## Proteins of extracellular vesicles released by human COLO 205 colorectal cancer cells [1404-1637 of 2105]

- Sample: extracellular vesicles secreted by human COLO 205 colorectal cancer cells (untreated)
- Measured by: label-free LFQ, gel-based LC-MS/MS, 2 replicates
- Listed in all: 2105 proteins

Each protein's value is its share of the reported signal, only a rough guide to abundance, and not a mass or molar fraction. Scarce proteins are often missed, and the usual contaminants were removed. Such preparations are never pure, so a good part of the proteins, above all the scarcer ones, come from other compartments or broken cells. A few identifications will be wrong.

1404. CHORDC1, Cysteine and histidine-rich domain-containing protein 1 — 26 ppm
1405. MPG, DNA-3-methyladenine glycosylase — 26 ppm, annotated in: cytoplasm and mitochondrion
1406. SMU1, WD40 repeat-containing protein SMU1 — 25 ppm, annotated in: cytoplasm and nucleus
1407. HMBS, Porphobilinogen deaminase — 25 ppm, found in 1 of 2, annotated in: cytoplasm and cytosol
1408. DNM1, Dynamin-1 — 25 ppm, annotated in: cell membrane and membrane
1409. ACVR1, Activin receptor type-1 — 25 ppm, annotated in: membrane
1410. NPLOC4, Nuclear protein localization protein 4 homolog — 25 ppm, annotated in: cytoplasm and cytosol
1411. RPS24, Small ribosomal subunit protein eS24 — 25 ppm, found in 1 of 2, annotated in: cytoplasm and nucleus
1412. ATP6V1C1, V-type proton ATPase subunit C 1 — 25 ppm, annotated in: cytoplasmic vesicle and secretory vesicle
1413. EIF4B, Eukaryotic translation initiation factor 4B — 25 ppm
1414. SCAMP2, Secretory carrier-associated membrane protein 2 — 25 ppm, found in 1 of 2, annotated in: Golgi and recycling endosome membrane
1415. NAT10, RNA cytidine acetyltransferase — 25 ppm, annotated in: nucleus and nucleolus
1416. PSIP1, PC4 and SFRS1-interacting protein — 25 ppm, found in 1 of 2, annotated in: nucleus
1417. OCRL, Inositol polyphosphate 5-phosphatase OCRL — 25 ppm, found in 1 of 2, annotated in: cytoplasmic vesicle and phagosome membrane
1418. APMAP, Adipocyte plasma membrane-associated protein — 25 ppm, annotated in: membrane
1419. EIF4G2, Eukaryotic translation initiation factor 4 gamma 2 — 25 ppm
1420. PNP, Purine nucleoside phosphorylase — 25 ppm, found in 1 of 2, annotated in: cytoplasm
1421. PSMG2, Proteasome assembly chaperone 2 — 25 ppm, found in 1 of 2, annotated in: nucleus
1422. SNU13, NHP2-like protein 1 — 25 ppm, found in 1 of 2, annotated in: nucleus and nucleolus
1423. COPS2, COP9 signalosome complex subunit 2 — 25 ppm, annotated in: cytoplasm and nucleus
1424. PAK1, Serine/threonine-protein kinase PAK 1 — 25 ppm, annotated in: cytoplasm and cell junction
1425. RFC3, Replication factor C subunit 3 — 25 ppm, annotated in: nucleus
1426. SLC7A6, Y+L amino acid transporter 2 — 25 ppm, found in 1 of 2, annotated in: cell membrane
1427. CPNE8/CPNE5, Copine-8 — 24 ppm
1428. DDX47, Probable ATP-dependent RNA helicase DDX47 — 24 ppm, annotated in: nucleus and nucleolus
1429. LRRC59, Leucine-rich repeat-containing protein 59 — 24 ppm, annotated in: microsome membrane and endoplasmic reticulum
1430. GNS, N-acetylglucosamine-6-sulfatase — 24 ppm, annotated in: lysosome
1431. EPHB3/EPHA6, Ephrin type-B receptor 3 — 24 ppm, annotated in: cell membrane and cell projection
1432. CAPRIN1, Caprin-1 — 24 ppm, found in 1 of 2, annotated in: cytoplasm and cytoplasmic ribonucleoprotein granule
1433. SRSF9, Serine/arginine-rich splicing factor 9 — 24 ppm, found in 1 of 2, annotated in: nucleus
1434. FYN, Tyrosine-protein kinase Fyn — 24 ppm, annotated in: cytoplasm and nucleus
1435. SPR, Sepiapterin reductase — 24 ppm, found in 1 of 2, annotated in: cytoplasm
1436. USP10, Ubiquitin carboxyl-terminal hydrolase 10 — 24 ppm, annotated in: cytoplasm and nucleus
1437. ASS1, Argininosuccinate synthase — 24 ppm, found in 1 of 2, annotated in: cytoplasm and cytosol
1438. GGCT, Gamma-glutamylcyclotransferase — 24 ppm
1439. ACSL5/ACSL6, Long-chain-fatty-acid--CoA ligase 5 — 24 ppm, annotated in: mitochondrion and endoplasmic reticulum
1440. RAE1, mRNA export factor RAE1 — 24 ppm, annotated in: cytoplasm and nucleus
1441. SNRPA1, U2 small nuclear ribonucleoprotein A' — 24 ppm, found in 1 of 2, annotated in: nucleus
1442. WASHC4, WASH complex subunit 4 — 24 ppm, annotated in: early endosome
1443. NDRG2, Protein NDRG2 — 24 ppm, annotated in: cytoplasm and perinuclear region
1444. CUL4A, Cullin-4A — 24 ppm
1445. RPL24, Large ribosomal subunit protein eL24 — 24 ppm, found in 1 of 2, annotated in: cytoplasm
1446. SRGAP2/SRGAP2C, SLIT-ROBO Rho GTPase-activating protein 2 — 24 ppm, annotated in: cell membrane and cell projection
1447. NEDD4L, E3 ubiquitin-protein ligase NEDD4-like — 24 ppm, annotated in: cytoplasm and Golgi
1448. CAVIN1, Caveolae-associated protein 1 — 24 ppm, found in 1 of 2, annotated in: membrane and caveola
1449. RPL9, Large ribosomal subunit protein uL6 — 24 ppm, found in 1 of 2, annotated in: cytoplasm
1450. TRMT61A, tRNA (adenine(58)-N(1))-methyltransferase catalytic subunit TRMT61A — 24 ppm, found in 1 of 2, annotated in: nucleus
1451. ECH1, Delta(3,5)-Delta(2,4)-dienoyl-CoA isomerase, mitochondrial — 23 ppm, annotated in: mitochondrion and peroxisome
1452. MGAT1, Alpha-1,3-mannosyl-glycoprotein 2-beta-N-acetylglucosaminyltransferase — 23 ppm, found in 1 of 2, annotated in: Golgi and cytoplasm
1453. ATP11A, Phospholipid-transporting ATPase IH — 23 ppm, annotated in: cell membrane and early endosome
1454. ESYT1, Extended synaptotagmin-1 — 23 ppm, found in 1 of 2, annotated in: endoplasmic reticulum and cell membrane
1455. HSPA13, Heat shock 70 kDa protein 13 — 23 ppm, annotated in: microsome and endoplasmic reticulum
1456. NXN, Nucleoredoxin — 23 ppm, found in 1 of 2, annotated in: cytoplasm and cytosol
1457. SLC35B2, Adenosine 3'-phospho 5'-phosphosulfate transporter 1 — 23 ppm, found in 1 of 2, annotated in: Golgi
1458. WDR48, WD repeat-containing protein 48 — 23 ppm, annotated in: nucleus and cytoplasm
1459. PACSIN3, Protein kinase C and casein kinase substrate in neurons protein 3 — 23 ppm, annotated in: cytoplasm and cell membrane
1460. GOLIM4, Golgi integral membrane protein 4 — 23 ppm, annotated in: Golgi and endosome membrane
1461. SMARCA4/SMARCA2, SWI/SNF-related matrix-associated actin-dependent regulator of chromatin subfamily A member 4 — 23 ppm, annotated in: nucleus
1462. SOSTDC1, Sclerostin domain-containing protein 1 — 23 ppm, found in 1 of 2, annotated in: secreted
1463. PARVA, Alpha-parvin — 23 ppm, annotated in: cell junction and focal adhesion
1464. EML2, Echinoderm microtubule-associated protein-like 2 — 23 ppm, annotated in: cytoplasm and cytoskeleton
1465. RELA, Transcription factor p65 — 23 ppm, annotated in: nucleus and cytoplasm
1466. IMPA1, Inositol monophosphatase 1 — 23 ppm, found in 1 of 2, annotated in: cytoplasm
1467. IPO4, Importin-4 — 23 ppm, annotated in: cytoplasm and nucleus
1468. AK2, Adenylate kinase 2, mitochondrial — 23 ppm, found in 1 of 2, annotated in: mitochondrion
1469. SLC29A2, Equilibrative nucleoside transporter 2 — 23 ppm, annotated in: apical cell membrane and basolateral cell membrane
1470. PMM2, Phosphomannomutase 2 — 23 ppm, found in 1 of 2, annotated in: cytoplasm
1471. THOC6, THO complex subunit 6 — 23 ppm, annotated in: nucleus
1472. DNAAF5, Dynein axonemal assembly factor 5 — 23 ppm, annotated in: cytoplasm and dynein axonemal particle
1473. STAU1, Double-stranded RNA-binding protein Staufen homolog 1 — 22 ppm, found in 1 of 2, annotated in: cytoplasm and rough endoplasmic reticulum
1474. CANT1, Soluble calcium-activated nucleotidase 1 — 22 ppm, found in 1 of 2, annotated in: endoplasmic reticulum and Golgi
1475. RHBDF2, Inactive rhomboid protein 2 — 22 ppm, annotated in: endoplasmic reticulum and cell membrane
1476. NUP37, Nucleoporin Nup37 — 22 ppm, annotated in: chromosome and centromere
1477. LUC7L3, Luc7-like protein 3 — 22 ppm, found in 1 of 2, annotated in: nucleus
1478. ABR, Active breakpoint cluster region-related protein — 22 ppm, annotated in: cell projection and dendritic spine
1479. EFHD2/EFHD1, EF-hand domain-containing protein D2 — 22 ppm, found in 1 of 2, annotated in: membrane raft
1480. KPNA6/KPNA5, Importin subunit alpha-7 — 22 ppm
1481. G3BP1, Ras GTPase-activating protein-binding protein 1 — 22 ppm, annotated in: cytoplasm and cytosol
1482. ESYT2, Extended synaptotagmin-2 — 22 ppm, annotated in: cell membrane and endoplasmic reticulum
1483. RANGAP1, Ran GTPase-activating protein 1 — 22 ppm, found in 1 of 2, annotated in: cytoplasm and nucleus
1484. RASA4/RASA4B, Ras GTPase-activating protein 4 — 22 ppm, annotated in: cytoplasm and cytosol
1485. PITPNA, Phosphatidylinositol transfer protein alpha isoform — 22 ppm, found in 1 of 2, annotated in: cytoplasm and nucleus
1486. ACBD3, Golgi resident protein GCP60 — 22 ppm, annotated in: Golgi and mitochondrion
1487. ZDHHC20, Palmitoyltransferase ZDHHC20 — 22 ppm, found in 1 of 2, annotated in: Golgi and cell membrane
1488. CUL4B, Cullin-4B — 22 ppm, annotated in: cytoplasm and nucleus
1489. RPF2, Ribosome production factor 2 homolog — 22 ppm, found in 1 of 2, annotated in: nucleus and nucleolus
1490. ARHGAP12, Rho GTPase-activating protein 12 — 22 ppm
1491. APEX1, DNA repair nuclease/redox regulator APEX1 — 22 ppm, found in 1 of 2, annotated in: nucleus and nucleolus
1492. TXNDC5, Thioredoxin domain-containing protein 5 — 22 ppm, found in 1 of 2, annotated in: endoplasmic reticulum
1493. CSNK2B, Casein kinase II subunit beta — 21 ppm, found in 1 of 2, annotated in: nucleus
1494. TMEM45B, Transmembrane protein 45B — 21 ppm, found in 1 of 2, annotated in: endosome membrane and lysosome
1495. SPTBN2, Spectrin beta chain, non-erythrocytic 2 — 21 ppm, annotated in: cytoplasm and cytoskeleton
1496. FBP1, Fructose-1,6-bisphosphatase 1 — 21 ppm
1497. AARSD1, Alanyl-tRNA editing protein Aarsd1 — 21 ppm, annotated in: cytoplasm
1498. GLB1/GLB1L, Beta-galactosidase — 21 ppm, annotated in: lysosome and cytoplasm
1499. LACTB2, Endoribonuclease LACTB2 — 21 ppm, found in 1 of 2, annotated in: mitochondrion
1500. AQR, RNA helicase aquarius — 21 ppm, annotated in: nucleus and nucleoplasm
1501. ATP6V0D1, V-type proton ATPase subunit d 1 — 21 ppm, found in 1 of 2, annotated in: membrane and lysosome
1502. NAA10/NAA11, N-alpha-acetyltransferase 10 — 21 ppm, found in 1 of 2, annotated in: cytoplasm and nucleus
1503. RRAGC/RRAGD, Ras-related GTP-binding protein C — 21 ppm, annotated in: cytoplasm and nucleus
1504. CCAR1, Cell division cycle and apoptosis regulator protein 1 — 21 ppm, annotated in: cytoplasm and perinuclear region
1505. HSPBP1, Hsp70-binding protein 1 — 21 ppm
1506. SARG, Specifically androgen-regulated gene protein — 21 ppm, annotated in: cytoplasm
1507. TUBGCP2, Gamma-tubulin complex component 2 — 21 ppm, annotated in: cytoplasm and cytoskeleton
1508. FIBP, Acidic fibroblast growth factor intracellular-binding protein — 21 ppm, annotated in: nucleus and endomembrane system
1509. REPIN1, DNA-binding protein REPIN1 — 21 ppm, annotated in: nucleus and cytoplasm
1510. PUS7, Pseudouridylate synthase 7 homolog — 21 ppm, annotated in: nucleus
1511. ST3GAL4, CMP-N-acetylneuraminate-beta-galactosamide-alpha-2,3-sialyltransferase 4 — 20 ppm, annotated in: Golgi and secreted
1512. RPS17, Small ribosomal subunit protein eS17 — 20 ppm, found in 1 of 2, annotated in: cytoplasm and nucleus
1513. ZYX, Zyxin — 20 ppm, annotated in: cytoplasm and cytoskeleton
1514. PRPF31, U4/U6 small nuclear ribonucleoprotein Prp31 — 20 ppm, annotated in: nucleus and cajal body
1515. RBM47, RNA-binding protein 47 — 20 ppm, annotated in: nucleus and cytoplasm
1516. CANX/CLGN, Calnexin — 20 ppm, found in 1 of 2, annotated in: endoplasmic reticulum and mitochondrion
1517. CRKL, Crk-like protein — 20 ppm, found in 1 of 2
1518. RFC2, Replication factor C subunit 2 — 20 ppm, found in 1 of 2, annotated in: nucleus
1519. ADAM15, Disintegrin and metalloproteinase domain-containing protein 15 — 20 ppm, annotated in: endomembrane system and cell junction
1520. B4GALT1, Beta-1,4-galactosyltransferase 1 — 20 ppm, found in 1 of 2, annotated in: Golgi and cell membrane
1521. TNS4, Tensin-4 — 20 ppm, annotated in: cell junction and focal adhesion
1522. TXNRD1, Thioredoxin reductase 1, cytoplasmic — 20 ppm, found in 1 of 2, annotated in: cytoplasm and nucleus
1523. PCID2, PCI domain-containing protein 2 — 20 ppm, found in 1 of 2, annotated in: cytoplasm and nucleus
1524. ABCF2, ATP-binding cassette sub-family F member 2 — 20 ppm
1525. GALM, Galactose mutarotase — 20 ppm, annotated in: cytoplasm
1526. NTN4, Netrin-4 — 20 ppm, annotated in: secreted and extracellular space
1527. ARHGAP35, Rho GTPase-activating protein 35 — 20 ppm, annotated in: cytoplasm and cytoskeleton
1528. RNF31, E3 ubiquitin-protein ligase RNF31 — 20 ppm, annotated in: cytoplasm
1529. SNRPF, Small nuclear ribonucleoprotein F — 20 ppm, found in 1 of 2, annotated in: cytoplasm and cytosol
1530. POLD2, DNA polymerase delta subunit 2 — 20 ppm, annotated in: nucleus
1531. SYNGR2, Synaptogyrin-2 — 19 ppm, found in 1 of 2, annotated in: cytoplasmic vesicle membrane and cytoplasmic vesicle
1532. ATP7A, Copper-transporting ATPase 1 — 19 ppm, annotated in: Golgi and cell membrane
1533. EIF4H, Eukaryotic translation initiation factor 4H — 19 ppm, found in 1 of 2, annotated in: cytoplasm and perinuclear region
1534. MAP4, Microtubule-associated protein 4 — 19 ppm, found in 1 of 2, annotated in: cytoplasm and cytoskeleton
1535. SULT2B1, Sulfotransferase 2B1 — 19 ppm, annotated in: cytoplasm and cytosol
1536. TRAP1, Heat shock protein 75 kDa, mitochondrial — 19 ppm, annotated in: mitochondrion
1537. PDE4DIP, Myomegalin — 19 ppm, found in 1 of 2, annotated in: Golgi and cytoplasm
1538. RFC4, Replication factor C subunit 4 — 19 ppm, annotated in: nucleus
1539. STAM, Signal transducing adapter molecule 1 — 19 ppm, found in 1 of 2, annotated in: cytoplasm and early endosome membrane
1540. EEA1, Early endosome antigen 1 — 19 ppm, annotated in: cytoplasm and early endosome membrane
1541. SF3B6, Splicing factor 3B subunit 6 — 19 ppm, found in 1 of 2, annotated in: nucleus
1542. MMS19, MMS19 nucleotide excision repair protein homolog — 19 ppm, found in 1 of 2, annotated in: nucleus and cytoplasm
1543. GAR1, H/ACA ribonucleoprotein complex subunit 1 — 19 ppm, found in 1 of 2, annotated in: nucleus and nucleolus
1544. OGFR, Opioid growth factor receptor — 19 ppm, annotated in: cytoplasm and nucleus
1545. CLSTN3, Calsyntenin-3 — 19 ppm, annotated in: postsynaptic cell membrane and endoplasmic reticulum
1546. POLR2C, DNA-directed RNA polymerase II subunit RPB3 — 19 ppm, annotated in: nucleus
1547. PIK3R1/PIK3R3, Phosphatidylinositol 3-kinase regulatory subunit alpha — 19 ppm
1548. CLIC3, Chloride intracellular channel protein 3 — 19 ppm, found in 1 of 2, annotated in: nucleus and membrane
1549. PODXL, Podocalyxin — 19 ppm, found in 1 of 2, annotated in: apical cell membrane and cell projection
1550. CHLSN, Protein cholesin — 19 ppm, found in 1 of 2, annotated in: secreted
1551. AP3M1, AP-3 complex subunit mu-1 — 19 ppm, annotated in: Golgi and cytoplasmic vesicle membrane
1552. RRP12, RRP12-like protein — 19 ppm, annotated in: nucleus and nucleolus
1553. ECM1, Extracellular matrix protein 1 — 19 ppm, found in 1 of 2, annotated in: secreted and extracellular space
1554. DYNC1I2, Cytoplasmic dynein 1 intermediate chain 2 — 19 ppm, found in 1 of 2, annotated in: cytoplasm and cytoskeleton
1555. MEPCE, 7SK snRNA methylphosphate capping enzyme — 19 ppm, found in 1 of 2, annotated in: nucleus
1556. TMED4, Transmembrane emp24 domain-containing protein 4 — 19 ppm, found in 1 of 2, annotated in: endoplasmic reticulum
1557. TMED7/TICAM2, Transmembrane emp24 domain-containing protein 7 — 19 ppm, found in 1 of 2, annotated in: endoplasmic reticulum and Golgi
1558. NUDT5, ADP-sugar pyrophosphatase — 18 ppm, found in 1 of 2, annotated in: nucleus
1559. GSTK1, Glutathione S-transferase kappa 1 — 18 ppm, found in 1 of 2, annotated in: peroxisome
1560. ACAA2, 3-ketoacyl-CoA thiolase, mitochondrial — 18 ppm, found in 1 of 2, annotated in: mitochondrion
1561. CNNM4, Metal transporter CNNM4 — 18 ppm, annotated in: cell membrane
1562. ACP2, Lysosomal acid phosphatase — 18 ppm, annotated in: lysosome
1563. ANTXR2, Anthrax toxin receptor 2 — 18 ppm, found in 1 of 2, annotated in: cell membrane and endoplasmic reticulum
1564. SLC4A4, Electrogenic sodium bicarbonate cotransporter 1 — 18 ppm, found in 1 of 2, annotated in: basolateral cell membrane and cell membrane
1565. MGAT5/CCDC126, Alpha-1,6-mannosylglycoprotein 6-beta-N-acetylglucosaminyltransferase A — 18 ppm, annotated in: Golgi and secreted
1566. ETFB, Electron transfer flavoprotein subunit beta — 18 ppm, found in 1 of 2, annotated in: mitochondrion
1567. SETD1A, Histone-lysine N-methyltransferase SETD1A — 18 ppm, found in 1 of 2, annotated in: nucleus and chromosome
1568. TP53RK, EKC/KEOPS complex subunit TP53RK — 18 ppm, found in 1 of 2, annotated in: cytoplasm and nucleus
1569. PNKP, Bifunctional polynucleotide phosphatase/kinase — 18 ppm, annotated in: nucleus and chromosome
1570. PRKAA1/PRKAA2, 5'-AMP-activated protein kinase catalytic subunit alpha-1 — 18 ppm, annotated in: cytoplasm and nucleus
1571. KPNA3, Importin subunit alpha-4 — 18 ppm, found in 1 of 2, annotated in: cytoplasm and nucleus
1572. ARPC1A, Actin-related protein 2/3 complex subunit 1A — 18 ppm, found in 1 of 2, annotated in: cytoplasm and cytoskeleton
1573. LARP1/LARP1B, La-related protein 1 — 18 ppm, found in 1 of 2, annotated in: cytoplasm and cytoplasmic granule
1574. FNBP1L, Formin-binding protein 1-like — 18 ppm, annotated in: cytoplasm and cytoskeleton
1575. KPNA1, Importin subunit alpha-5 — 18 ppm, annotated in: cytoplasm and nucleus
1576. PYGL, Glycogen phosphorylase, liver form — 18 ppm, annotated in: cytoplasm and cytosol
1577. RAB23, Ras-related protein Rab-23 — 18 ppm, found in 1 of 2, annotated in: cell membrane and cytoplasm
1578. SAMD9, Sterile alpha motif domain-containing protein 9 — 18 ppm, annotated in: cytoplasm
1579. HEPH, Hephaestin — 18 ppm, annotated in: basolateral cell membrane
1580. TBC1D10B, TBC1 domain family member 10B — 18 ppm, annotated in: cytoplasm and cell membrane
1581. SERPINA3, Alpha-1-antichymotrypsin — 18 ppm, found in 1 of 2, annotated in: secreted
1582. COBLL1, Cordon-bleu protein-like 1 — 18 ppm
1583. PSMB6, Proteasome subunit beta type-6 — 18 ppm, found in 1 of 2, annotated in: cytoplasm and nucleus
1584. VAPB, Vesicle-associated membrane protein-associated protein B/C — 18 ppm, found in 1 of 2, annotated in: endoplasmic reticulum
1585. CAPNS1/CAPNS2, Calpain small subunit 1 — 18 ppm, found in 1 of 2, annotated in: cytoplasm and cell membrane
1586. DTX4, E3 ubiquitin-protein ligase DTX4 — 18 ppm, found in 1 of 2, annotated in: cytoplasm
1587. SNX1, Sorting nexin-1 — 18 ppm, annotated in: endosome membrane and Golgi
1588. CCNY, Cyclin-Y — 18 ppm, annotated in: cell membrane and nucleus
1589. ATP2C1, Calcium-transporting ATPase type 2C member 1 — 17 ppm, annotated in: Golgi
1590. NHLRC2, NHL repeat-containing protein 2 — 17 ppm, annotated in: cytoplasm and cytosol
1591. EPS15L1, Epidermal growth factor receptor substrate 15-like 1 — 17 ppm, annotated in: cell membrane and nucleus
1592. SNX9, Sorting nexin-9 — 17 ppm, annotated in: cytoplasmic vesicle membrane and cell membrane
1593. GNL1, Guanine nucleotide-binding protein-like 1 — 17 ppm
1594. MPZL2, Myelin protein zero-like protein 2 — 17 ppm, found in 1 of 2, annotated in: membrane
1595. ELOB, Elongin-B — 17 ppm, found in 1 of 2, annotated in: nucleus
1596. TRIP13, Pachytene checkpoint protein 2 homolog — 17 ppm, found in 1 of 2
1597. QDPR, Dihydropteridine reductase — 17 ppm, found in 1 of 2
1598. PPA2, Inorganic pyrophosphatase 2, mitochondrial — 17 ppm, found in 1 of 2, annotated in: mitochondrion
1599. PRKAG1/PRKAG2, 5'-AMP-activated protein kinase subunit gamma-1 — 17 ppm
1600. LIMS1/LIMS3/LIMS4/…, LIM and senescent cell antigen-like-containing domain protein 1 — 17 ppm, annotated in: cell junction and focal adhesion
1601. SBSPON, Somatomedin-B and thrombospondin type-1 domain-containing protein — 17 ppm, annotated in: secreted and extracellular space
1602. CDK9, Cyclin-dependent kinase 9 — 17 ppm, annotated in: nucleus and cytoplasm
1603. SEC24A, Protein transport protein Sec24A — 17 ppm, annotated in: cytoplasmic vesicle and copii-coated vesicle membrane
1604. SKIC2, Superkiller complex protein 2 — 17 ppm, found in 1 of 2, annotated in: nucleus and cytoplasm
1605. PPID, Peptidyl-prolyl cis-trans isomerase D — 17 ppm, found in 1 of 2, annotated in: cytoplasm and nucleus
1606. FARP2, FERM, ARHGEF and pleckstrin domain-containing protein 2 — 17 ppm
1607. SCFD1, Sec1 family domain-containing protein 1 — 17 ppm, annotated in: cytoplasm and endoplasmic reticulum
1608. PPCS, Phosphopantothenate--cysteine ligase — 17 ppm, found in 1 of 2
1609. AP3D1, AP-3 complex subunit delta-1 — 17 ppm, annotated in: cytoplasm and Golgi
1610. HERC4, Probable E3 ubiquitin-protein ligase HERC4 — 17 ppm, found in 1 of 2, annotated in: cytoplasm and cytosol
1611. VPS11, Vacuolar protein sorting-associated protein 11 homolog — 17 ppm, annotated in: endosome and late endosome membrane
1612. VPS45, Vacuolar protein sorting-associated protein 45 — 17 ppm, annotated in: Golgi and endosome membrane
1613. IDI1/IDI2, Isopentenyl-diphosphate Delta-isomerase 1 — 17 ppm, found in 1 of 2, annotated in: peroxisome
1614. SUCLG2, Succinate--CoA ligase [GDP-forming] subunit beta, mitochondrial — 16 ppm, annotated in: mitochondrion
1615. ATP6V1H, V-type proton ATPase subunit H — 16 ppm, annotated in: cytoplasmic vesicle and clathrin-coated vesicle membrane
1616. INSR, Insulin receptor — 16 ppm, annotated in: cell membrane and late endosome
1617. CUL2, Cullin-2 — 16 ppm, annotated in: nucleus
1618. RABGAP1/RABGAP1L, Rab GTPase-activating protein 1 — 16 ppm, annotated in: cytoplasm and cytosol
1619. BAG6, Large proline-rich protein BAG6 — 16 ppm, annotated in: cytoplasm and cytosol
1620. DENND2D, DENN domain-containing protein 2D — 16 ppm, annotated in: cytoplasm
1621. HGS, Hepatocyte growth factor-regulated tyrosine kinase substrate — 16 ppm, annotated in: cytoplasm and early endosome membrane
1622. LLGL1, Lethal(2) giant larvae protein homolog 1 — 16 ppm, found in 1 of 2, annotated in: early endosome membrane and Golgi
1623. CNPY2, Protein canopy homolog 2 — 16 ppm, found in 1 of 2, annotated in: endoplasmic reticulum
1624. PSME4, Proteasome activator complex subunit 4 — 16 ppm, annotated in: cytoplasm and cytosol
1625. RAB14, Ras-related protein Rab-14 — 16 ppm, found in 1 of 2, annotated in: recycling endosome and early endosome membrane
1626. BLMH, Bleomycin hydrolase — 16 ppm, annotated in: cytoplasm and cytoplasmic granule
1627. RCN1, Reticulocalbin-1 — 16 ppm, found in 1 of 2, annotated in: endoplasmic reticulum
1628. NOP10, H/ACA ribonucleoprotein complex subunit 3 — 16 ppm, found in 1 of 2, annotated in: nucleus and nucleolus
1629. PDS5A, Sister chromatid cohesion protein PDS5 homolog A — 16 ppm, annotated in: nucleus
1630. RBM4/RBM4B, RNA-binding protein 4 — 16 ppm, annotated in: nucleus and nucleolus
1631. PAM, Peptidyl-glycine alpha-amidating monooxygenase — 16 ppm, annotated in: cytoplasmic vesicle and secretory vesicle membrane
1632. EFR3A/EFR3B, Protein EFR3 homolog A — 16 ppm, found in 1 of 2, annotated in: cell membrane and cytoplasm
1633. DDX27, Probable ATP-dependent RNA helicase DDX27 — 16 ppm, annotated in: nucleus and nucleolus
1634. CDC42BPB, Serine/threonine-protein kinase MRCK beta — 15 ppm, annotated in: cytoplasm and cell membrane
1635. OAF, Out at first protein homolog — 15 ppm, found in 1 of 2
1636. DYNLL2, Dynein light chain 2, cytoplasmic — 15 ppm, found in 1 of 2, annotated in: cytoplasm and cytoskeleton
1637. HNRNPH2, Heterogeneous nuclear ribonucleoprotein H2 — 15 ppm, annotated in: nucleus and nucleoplasm